# 15-HETE

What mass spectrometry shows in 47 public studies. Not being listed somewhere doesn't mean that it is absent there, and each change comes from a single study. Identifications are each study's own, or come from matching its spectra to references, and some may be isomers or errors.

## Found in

* blood plasma (Homo sapiens) | 11 studies
* blood plasma (Mus musculus) | 4 studies
* blood serum (Mus musculus) | 4 studies
* feces (Homo sapiens) | 3 studies
* blood serum (Homo sapiens) | 3 studies
* skeletal muscle (Bos taurus) | 2 studies
* corpus luteum (Bos taurus) | 1 study
* umbilical cord blood plasma (Homo sapiens) | 1 study
* liver (Homo sapiens) | 1 study
* colon mucosa (Homo sapiens) | 1 study
* thyroid (Homo sapiens) | 1 study
* fallopian tube epithelial cells (Homo sapiens) | 1 study
* ovarian cancer cells (Homo sapiens) | 1 study
* bronchoalveolar lavage fluid (Macaca mulatta) | 1 study
* blood plasma (Macaca mulatta) | 1 study
* left lung (Macaca mulatta) | 1 study
* right lung (Macaca mulatta) | 1 study
* trachea (Macaca mulatta) | 1 study
* heart (Mus musculus) | 1 study
* brain (Mus musculus) | 1 study
* hindbrain (Mus musculus) | 1 study
* adipose tissue (Mus musculus) | 1 study
* lung (Mus musculus) | 1 study
* liver (Mus musculus) | 1 study
* spleen (Mus musculus) | 1 study
* colon (Mus musculus) | 1 study
* feces (Mus musculus) | 1 study
* cecal contents (Mus musculus) | 1 study
* blood plasma (Ovis aries) | 1 study
* adipose tissue (Ovis aries) | 1 study
* hippocampus (Rattus norvegicus) | 1 study
* right ventricle (Rattus norvegicus) | 1 study
* colon (Rattus norvegicus) | 1 study
* blood plasma (Rattus norvegicus) | 1 study
* feces (microbial community with Homo sapiens) | 1 study

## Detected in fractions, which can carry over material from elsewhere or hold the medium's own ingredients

* platelets, platelet releasate (Homo sapiens) | 1 study
* dermal fibroblasts, culture medium (Mus musculus) | 1 study
* bone marrow-derived macrophages, culture medium (Mus musculus) | 1 study

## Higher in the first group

* blood plasma of male C57BL/6N mice fed for 24 weeks | coconut oil high-fat diet vs chow diet | 3.3x (n=4)
* plasma of young adult volunteers | immediately after 90-minute run vs before run | 1.6x (n=19)
* serum of male student race walkers | immediately after race walking vs before exercise | 1.9x (n=19)
* supernatants of polarized bone marrow-derived macrophages from female mice (polarization phenotype not specified per column) | SACM (1%, 3 h) vs untreated, wild type | 5.5x (n=4)
* colon of female Pla2g10+/+ mice | high-fat diet vs low-fat diet, in wild type | 2.1x (n=8)
* culture medium of primary dermal fibroblasts from mice | wild-type cPLA2α virus vs CMV control virus, in cPLA2α knockout | 1.5x (n=3)
* culture medium of primary dermal fibroblasts from mice | knock-in mutant cPLA2α virus vs CMV control virus, in cPLA2α knockout | 2.7x (n=3)
* human feces | colorectal adenoma vs healthy controls | 4x (n=30)
* human feces | colorectal cancer vs healthy controls | 3.8x (n=30)
* releasate supernatant of size-exclusion-purified human blood platelets | 1 µM ionomycin (15 min) vs DMSO vehicle control | 15x (n=24)

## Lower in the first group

* blood plasma of male F344 Pirc rats | EPA-FFA vs control diet | 2.5x (n=7)
* blood plasma of male F344 Pirc rats | high-dose TP-252 vs control diet | 3.1x (n=7)
* blood plasma of male F344 Pirc rats | high-dose TP-252 plus naproxen vs control diet | 5x (n=7)
* cecal contents of male 129S1 mice fed a high-fat diet vs cecal contents of male C57BL/6J mice fed a high-fat diet | 129S1 vs C57BL/6J | 7.7x (n=6)
* cecal contents of male 129S6 mice fed a high-fat diet vs cecal contents of male C57BL/6J mice fed a high-fat diet | 129S6 vs C57BL/6J | 5.5x (n=6)
* tumor-adjacent normal colon of male F344 Pirc rats | EPA-FFA vs control diet | 2.7x (n=7)
* tumor-adjacent normal colon of male F344 Pirc rats | high-dose TP-252 vs control diet | 2.5x (n=7)
* tumor-adjacent normal colon of male F344 Pirc rats | high-dose TP-252 plus naproxen vs control diet | 3.2x (n=7)
* feces of infants and young children | age 24 months vs birth | 4.8x (n=40)
* spleen of adult mice | myocardial infarction (3 days) vs sham | 2x (n=9)